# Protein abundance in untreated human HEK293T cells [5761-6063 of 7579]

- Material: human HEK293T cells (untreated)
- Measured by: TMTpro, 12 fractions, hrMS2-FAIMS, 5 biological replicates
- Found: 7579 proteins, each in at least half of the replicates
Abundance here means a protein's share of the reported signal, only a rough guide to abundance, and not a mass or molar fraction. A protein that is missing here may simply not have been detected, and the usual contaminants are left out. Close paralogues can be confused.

Rank,Gene,Protein name,Abundance (ppm)
5761,SURF4,Surfeit locus protein 4,14
5762,ZNF618,Zinc finger protein 618,14
5763,SQLE,Squalene monooxygenase,14
5764,TAF12,Transcription initiation factor TFIID subunit 12,14
5765,ZC4H2,Zinc finger C4H2 domain-containing protein,14
5766,CAMKMT,Calmodulin-lysine N-methyltransferase,14
5767,USP40,Ubiquitin carboxyl-terminal hydrolase 40,14
5768,SPIN4,Spindlin-4,14
5769,FMC1,Protein FMC1 homolog,14
5770,TMEM165,Putative divalent cation/proton antiporter TMEM165,14
5771,OSBPL2,Oxysterol-binding protein-related protein 2,14
5772,PCGF6,Polycomb group RING finger protein 6,14
5773,LEMD3,Inner nuclear membrane protein Man1,14
5774,ATG4C,Cysteine protease ATG4C,14
5775,RNF168,E3 ubiquitin-protein ligase RNF168,14
5776,WIPF3,WAS/WASL-interacting protein family member 3,14
5777,ZNF184,Zinc finger protein 184,14
5778,PHKA2,"Phosphorylase b kinase regulatory subunit alpha, liver isoform",14
5779,ANGEL2,Protein angel homolog 2,14
5780,FAM83D,Protein FAM83D,14
5781,E2F3,Transcription factor E2F3,14
5782,RNASEL,2-5A-dependent ribonuclease,14
5783,UNC119,Protein unc-119 homolog A,14
5784,H2AC11,Histone H2A type 1,14
5785,TMEM209,Transmembrane protein 209,14
5786,MIF4GD,MIF4G domain-containing protein,14
5787,SAC3D1,SAC3 domain-containing protein 1,14
5788,PCYT1B,Choline-phosphate cytidylyltransferase B,14
5789,BTBD10,BTB/POZ domain-containing protein 10,14
5790,TADA1,Transcriptional adapter 1,14
5791,SDHAF3,"Succinate dehydrogenase assembly factor 3, mitochondrial",14
5792,PROSER3,Proline and serine-rich protein 3,14
5793,POP7,Ribonuclease P protein subunit p20,14
5794,ANKRD52,Serine/threonine-protein phosphatase 6 regulatory ankyrin repeat subunit C,14
5795,THAP11,THAP domain-containing protein 11,14
5796,FLT4,Vascular endothelial growth factor receptor 3,14
5797,MTARC2,Mitochondrial amidoxime reducing component 2,14
5798,BCL11A,BCL11 transcription factor A,14
5799,MKS1,Tectonic-like complex member MKS1,14
5800,RAPGEF5,Rap guanine nucleotide exchange factor 5,14
5801,KTI12,Protein KTI12 homolog,14
5802,SPIRE1,Protein spire homolog 1,14
5803,ACSF2,"Medium-chain acyl-CoA ligase ACSF2, mitochondrial",14
5804,MGST3,"Glutathione S-transferase 3, mitochondrial",14
5805,MAP3K2,Mitogen-activated protein kinase kinase kinase 2,14
5806,ZBED1,E3 SUMO-protein ligase ZBED1,14
5807,FBRSL1,Fibrosin-1-like protein,14
5808,EIF4E2,Eukaryotic translation initiation factor 4E type 2,14
5809,TGDS,"dTDP-D-glucose 4,6-dehydratase",14
5810,QPCTL,Glutaminyl-peptide cyclotransferase-like protein,14
5811,NTHL1,Endonuclease III-like protein 1,14
5812,SLC25A25,Mitochondrial adenyl nucleotide antiporter SLC25A25,14
5813,JMJD4,2-oxoglutarate and iron-dependent oxygenase JMJD4,14
5814,PHLDB2,Pleckstrin homology-like domain family B member 2,14
5815,SIVA1,Apoptosis regulatory protein Siva,14
5816,NECTIN3,Nectin-3,14
5817,LYST,Lysosomal-trafficking regulator,14
5818,ERGIC1,Endoplasmic reticulum-Golgi intermediate compartment protein 1,14
5819,TXN2,"Thioredoxin, mitochondrial",14
5820,SLC7A2,Cationic amino acid transporter 2,14
5821,MTIF3,"Translation initiation factor IF-3, mitochondrial",14
5822,ZNF146,Zinc finger protein OZF,14
5823,ZCCHC2,Zinc finger CCHC domain-containing protein 2,14
5824,LAGE3,EKC/KEOPS complex subunit LAGE3,14
5825,RBP1,Retinol-binding protein 1,14
5826,STK36,Serine/threonine-protein kinase 36,14
5827,AMDHD2,N-acetylglucosamine-6-phosphate deacetylase,14
5828,CLCN7,H(+)/Cl(-) exchange transporter 7,14
5829,IGFBP2,Insulin-like growth factor-binding protein 2,14
5830,AGPAT3,1-acyl-sn-glycerol-3-phosphate acyltransferase gamma,14
5831,KHK,Ketohexokinase,14
5832,SPRYD4,SPRY domain-containing protein 4,14
5833,SLC9A1,Sodium/hydrogen exchanger 1,14
5834,EPHA2,Ephrin type-A receptor 2,14
5835,MITD1,MIT domain-containing protein 1,13
5836,CDS2,Phosphatidate cytidylyltransferase 2,13
5837,RETREG3,Reticulophagy regulator 3,13
5838,ZFAND3,AN1-type zinc finger protein 3,13
5839,SNTB1,Beta-1-syntrophin,13
5840,AUTS2,Autism susceptibility gene 2 protein,13
5841,SEPSECS,O-phosphoseryl-tRNA(Sec) selenium transferase,13
5842,TM2D3,TM2 domain-containing protein 3,13
5843,PIAS2,E3 SUMO-protein ligase PIAS2,13
5844,TSC22D4,TSC22 domain family protein 4,13
5845,IPO13,Importin-13,13
5846,FOXG1,Forkhead box protein G1,13
5847,SDK2,Protein sidekick-2,13
5848,RPS27A,Ubiquitin-ribosomal protein eS31 fusion protein,13
5849,EXD2,Exonuclease 3'-5' domain-containing protein 2,13
5850,NME6,Nucleoside diphosphate kinase 6,13
5851,LMOD1,Leiomodin-1,13
5852,TSPAN6,Tetraspanin-6,13
5853,LRRC20,Leucine-rich repeat-containing protein 20,13
5854,TLR9,Toll-like receptor 9,13
5855,WLS,Protein wntless homolog,13
5856,MED10,Mediator of RNA polymerase II transcription subunit 10,13
5857,SLC12A9,Solute carrier family 12 member 9,13
5858,PBLD,Phenazine biosynthesis-like domain-containing protein,13
5859,ZC3H10,Zinc finger CCCH domain-containing protein 10,13
5860,POC1B,POC1 centriolar protein homolog B,13
5861,PRKCE,Protein kinase C epsilon type,13
5862,C2CD3,C2 domain-containing protein 3,13
5863,STAM2,Signal transducing adapter molecule 2,13
5864,OBSCN,Obscurin,13
5865,HARS2,"Histidine--tRNA ligase, mitochondrial",13
5866,HOOK2,Protein Hook homolog 2,13
5867,ANKIB1,Ankyrin repeat and IBR domain-containing protein 1,13
5868,SESN2,Sestrin-2,13
5869,TENM3,Teneurin-3,13
5870,ZRSR2P1,U2 small nuclear ribonucleoprotein auxiliary factor 35 kDa subunit-related protein 1,13
5871,LIMCH1,LIM and calponin homology domains-containing protein 1,13
5872,NR2F2,COUP transcription factor 2,13
5873,PRELID3B,PRELI domain containing protein 3B,13
5874,PRDM2,PR domain zinc finger protein 2,13
5875,SEC14L2,SEC14-like protein 2,13
5876,HMGA2,High mobility group protein HMGI-C,13
5877,TIMM29,Mitochondrial import inner membrane translocase subunit Tim29,13
5878,CPXM2,Inactive carboxypeptidase-like protein X2,13
5879,SALL3,Sal-like protein 3,13
5880,SAMD1,Sterile alpha motif domain-containing protein 1,13
5881,MTBP,Mdm2-binding protein,13
5882,DONSON,Protein downstream neighbor of Son,13
5883,ERGIC2,Endoplasmic reticulum-Golgi intermediate compartment protein 2,13
5884,ERAP1,Endoplasmic reticulum aminopeptidase 1,13
5885,FBH1,F-box DNA helicase 1,13
5886,ACTR1B,Beta-centractin,13
5887,TRAIP,E3 ubiquitin-protein ligase TRAIP,13
5888,OXLD1,Oxidoreductase-like domain-containing protein 1,13
5889,PPP1R21,Protein phosphatase 1 regulatory subunit 21,13
5890,RHOT2,Mitochondrial Rho GTPase 2,13
5891,TAF4B,Transcription initiation factor TFIID subunit 4B,13
5892,GPS2,G protein pathway suppressor 2,13
5893,ITPR2,"Inositol 1,4,5-trisphosphate-gated calcium channel ITPR2",13
5894,APBA2,Amyloid-beta A4 precursor protein-binding family A member 2,13
5895,TEX9,Testis-expressed protein 9,13
5896,TRAPPC13,Trafficking protein particle complex subunit 13,13
5897,RNF185,E3 ubiquitin-protein ligase RNF185,13
5898,ZNF217,Zinc finger protein 217,13
5899,MAP3K21,Mitogen-activated protein kinase kinase kinase 21,13
5900,DNAJB12,DnaJ homolog subfamily B member 12,13
5901,TENT2,Poly(A) RNA polymerase GLD2,13
5902,BBS9,Protein PTHB1,13
5903,TRIM68,E3 ubiquitin-protein ligase TRIM68,13
5904,CDC42EP1,Cdc42 effector protein 1,13
5905,PLEKHB2,Pleckstrin homology domain-containing family B member 2,13
5906,ZBTB34,Zinc finger and BTB domain-containing protein 34,13
5907,HOXA11,Homeobox protein Hox-A11,13
5908,SNF8,Vacuolar-sorting protein SNF8,13
5909,NOP9,Nucleolar protein 9,13
5910,DNAJB4,DnaJ homolog subfamily B member 4,13
5911,BAD,Bcl2-associated agonist of cell death,13
5912,CRACR2A,EF-hand calcium-binding domain-containing protein 4B,13
5913,GFPT2,Glutamine--fructose-6-phosphate aminotransferase [isomerizing] 2,13
5914,FAM171A2,Protein FAM171A2,13
5915,CEP120,Centrosomal protein of 120 kDa,13
5916,KCMF1,E3 ubiquitin-protein ligase KCMF1,13
5917,RPP21,Ribonuclease P protein subunit p21,13
5918,ISCA2,"Iron-sulfur cluster assembly 2 homolog, mitochondrial",13
5919,ARID3A,AT-rich interactive domain-containing protein 3A,13
5920,TACO1,Translational activator of cytochrome c oxidase 1,13
5921,PLEKHA1,Pleckstrin homology domain-containing family A member 1,13
5922,LRRC8C,Volume-regulated anion channel subunit LRRC8C,13
5923,ZNF655,Zinc finger protein 655,13
5924,ZNF3,Zinc finger protein 3,13
5925,C1orf122,Uncharacterized protein C1orf122,13
5926,ETHE1,"Persulfide dioxygenase ETHE1, mitochondrial",13
5927,SMAP2,Stromal membrane-associated protein 2,13
5928,ZNF740,Zinc finger protein 740,13
5929,DBF4,Protein DBF4 homolog A,13
5930,ZIC2,Zinc finger protein ZIC 2,13
5931,UBASH3B,Ubiquitin-associated and SH3 domain-containing protein B,12
5932,CHM,Rab proteins geranylgeranyltransferase component A 1,12
5933,PALM,Paralemmin-1,12
5934,FAM219A,Protein FAM219A,12
5935,PACS2,Phosphofurin acidic cluster sorting protein 2,12
5936,B3GAT3,Galactosylgalactosylxylosylprotein 3-beta-glucuronosyltransferase 3,12
5937,MTMR14,"Phosphatidylinositol-3,5-bisphosphate 3-phosphatase MTMR14",12
5938,WFS1,Wolframin,12
5939,WDR20,WD repeat-containing protein 20,12
5940,PPP3R1,Calcineurin subunit B type 1,12
5941,NDUFB4,NADH dehydrogenase [ubiquinone] 1 beta subcomplex subunit 4,12
5942,KIAA0930,Uncharacterized protein KIAA0930,12
5943,CIAO2B,Cytosolic iron-sulfur assembly component 2B,12
5944,PHF21A,PHD finger protein 21A,12
5945,DNAJC17,DnaJ homolog subfamily C member 17,12
5946,TUT1,Speckle targeted PIP5K1A-regulated poly(A) polymerase,12
5947,SLC25A20,Mitochondrial carnitine/acylcarnitine carrier protein,12
5948,MTMR12,Myotubularin-related protein 12,12
5949,MTNAP1,Mitochondrial nucleoid-associated protein 1,12
5950,ZBTB3,Zinc finger and BTB domain-containing protein 3,12
5951,IFT80,Intraflagellar transport protein 80 homolog,12
5952,CEPT1,Choline/ethanolaminephosphotransferase 1,12
5953,ASTE1,Single-strand DNA endonuclease ASTE1,12
5954,RTN3,Reticulon-3,12
5955,RBM20,RNA-binding protein 20,12
5956,SLC2A1,"Solute carrier family 2, facilitated glucose transporter member 1",12
5957,NMRAL1,NmrA-like family domain-containing protein 1,12
5958,PIGG,"GPI ethanolamine phosphate transferase 2, catalytic subunit",12
5959,KCTD18,BTB/POZ domain-containing protein KCTD18,12
5960,PON2,Serum paraoxonase/arylesterase 2,12
5961,ZMYND19,Zinc finger MYND domain-containing protein 19,12
5962,NEDD8,,12
5963,BAG4,BAG family molecular chaperone regulator 4,12
5964,LRRC8A,Volume-regulated anion channel subunit LRRC8A,12
5965,ZCCHC7,Zinc finger CCHC domain-containing protein 7,12
5966,UBTD2,Ubiquitin domain-containing protein 2,12
5967,PITX2,Pituitary homeobox 2,12
5968,PEX7,Peroxisomal targeting signal 2 receptor,12
5969,LRRC45,Leucine-rich repeat-containing protein 45,12
5970,TAB3,TGF-beta-activated kinase 1 and MAP3K7-binding protein 3,12
5971,SPTB,"Spectrin beta chain, erythrocytic",12
5972,RAB3IP,Rab-3A-interacting protein,12
5973,MUS81,Structure-specific endonuclease subunit MUS81,12
5974,VPS37B,Vacuolar protein sorting-associated protein 37B,12
5975,INPP5J,"Phosphatidylinositol 4,5-bisphosphate 5-phosphatase A",12
5976,SLC25A33,Solute carrier family 25 member 33,12
5977,MICU2,"Calcium uptake protein 2, mitochondrial",12
5978,MRPS17,"28S ribosomal protein S17, mitochondrial",12
5979,KBTBD11,Kelch repeat and BTB domain-containing protein 11,12
5980,RCOR2,REST corepressor 2,12
5981,SENP2,Sentrin-specific protease 2,12
5982,FBXO9,F-box only protein 9,12
5983,ARL2,ADP-ribosylation factor-like protein 2,12
5984,ZNF335,Zinc finger protein 335,12
5985,KAZN,Kazrin,12
5986,ISL2,Insulin gene enhancer protein ISL-2,12
5987,SNX16,Sorting nexin-16,12
5988,APLF,Aprataxin and PNK-like factor,12
5989,SNRPF,Small nuclear ribonucleoprotein F,12
5990,EML1,Echinoderm microtubule-associated protein-like 1,12
5991,TMEM177,Transmembrane protein 177,12
5992,VPS41,Vacuolar protein sorting-associated protein 41 homolog,12
5993,SSH2,Protein phosphatase Slingshot homolog 2,12
5994,HOXA5,Homeobox protein Hox-A5,12
5995,ZBTB7B,Zinc finger and BTB domain-containing protein 7B,12
5996,NAT14,Probable N-acetyltransferase 14,12
5997,ZNF706,Zinc finger protein 706,12
5998,VPS26C,Vacuolar protein sorting-associated protein 26C,12
5999,DFFB,DNA fragmentation factor subunit beta,12
6000,CIAO2A,Cytosolic iron-sulfur assembly component 2A,12
6001,IMPACT,Protein IMPACT,12
6002,ARL6IP5,PRA1 family protein 3,12
6003,GNAO1,Guanine nucleotide-binding protein G(o) subunit alpha,12
6004,TEX2,Testis-expressed protein 2,12
6005,CEP68,Centrosomal protein of 68 kDa,12
6006,MOCS1,Molybdenum cofactor biosynthesis protein 1,12
6007,C9orf40,Uncharacterized protein C9orf40,12
6008,FLRT3,Leucine-rich repeat transmembrane protein FLRT3,12
6009,HINT2,Adenosine 5'-monophosphoramidase HINT2,12
6010,CCDC32,Coiled-coil domain-containing protein 32,12
6011,BRWD3,Bromodomain and WD repeat-containing protein 3,12
6012,HECTD4,Probable E3 ubiquitin-protein ligase HECTD4,12
6013,CHRAC1,Chromatin accessibility complex protein 1,12
6014,MAPKAP1,Target of rapamycin complex 2 subunit MAPKAP1,12
6015,PTS,6-pyruvoyl tetrahydrobiopterin synthase,12
6016,UBXN4,UBX domain-containing protein 4,12
6017,ALKBH7,"Alpha-ketoglutarate-dependent dioxygenase alkB homolog 7, mitochondrial",12
6018,PIGBOS1,Protein PIGBOS1,12
6019,SNRK,SNF-related serine/threonine-protein kinase,12
6020,GOLM2,Protein GOLM2,12
6021,MRPL21,Large ribosomal subunit protein bL21m,12
6022,TSHZ1,Teashirt homolog 1,12
6023,ABRACL,Costars family protein ABRACL,12
6024,ZIC5,Zinc finger protein ZIC 5,12
6025,CASZ1,Zinc finger protein castor homolog 1,12
6026,INO80,Chromatin-remodeling ATPase INO80,12
6027,TXNDC16,Thioredoxin domain-containing protein 16,12
6028,TBC1D17,TBC1 domain family member 17,12
6029,MOSPD2,Motile sperm domain-containing protein 2,12
6030,ORC1,Origin recognition complex subunit 1,12
6031,NOCT,Nocturnin,12
6032,LIG4,DNA ligase 4,12
6033,EME1,Structure-specific endonuclease subunit EME1,12
6034,PHF12,PHD finger protein 12,12
6035,RIMOC1,RAB7A-interacting MON1-CCZ1 complex subunit 1,12
6036,ZCCHC14,Zinc finger CCHC domain-containing protein 14,12
6037,HOXA13,Homeobox protein Hox-A13,12
6038,PALB2,Partner and localizer of BRCA2,12
6039,TANGO6,Transport and Golgi organization protein 6 homolog,12
6040,LPIN1,Phosphatidate phosphatase LPIN1,12
6041,YY1AP1,YY1-associated protein 1,12
6042,SLC6A15,Sodium-dependent neutral amino acid transporter B(0)AT2,12
6043,GLRX5,"Glutaredoxin-related protein 5, mitochondrial",12
6044,ALG11,"GDP-Man:Man(3)GlcNAc(2)-PP-Dol alpha-1,2-mannosyltransferase",11
6045,TRIM37,E3 ubiquitin-protein ligase TRIM37,11
6046,CERS2,Ceramide synthase 2,11
6047,ADAT2,tRNA-specific adenosine deaminase 2,11
6048,VPS37A,Vacuolar protein sorting-associated protein 37A,11
6049,ZFPM1,Zinc finger protein ZFPM1,11
6050,PEX3,Peroxisomal biogenesis factor 3,11
6051,EXT2,Exostosin-2,11
6052,METTL15,12S rRNA N(4)-cytidine methyltransferase METTL15,11
6053,FPGS,"Folylpolyglutamate synthase, mitochondrial",11
6054,INTS6L,Integrator complex subunit 6-like,11
6055,MSL3,MSL complex subunit 3,11
6056,PTCD2,"Pentatricopeptide repeat-containing protein 2, mitochondrial",11
6057,ERBB2,Receptor tyrosine-protein kinase erbB-2,11
6058,ABCC3,ATP-binding cassette sub-family C member 3,11
6059,GJA1,Gap junction alpha-1 protein,11
6060,BTG3,Protein BTG3,11
6061,KDM6B,Lysine-specific demethylase 6B,11
6062,YARS2,"Tyrosine--tRNA ligase, mitochondrial",11
6063,PKNOX2,Homeobox protein PKNOX2,11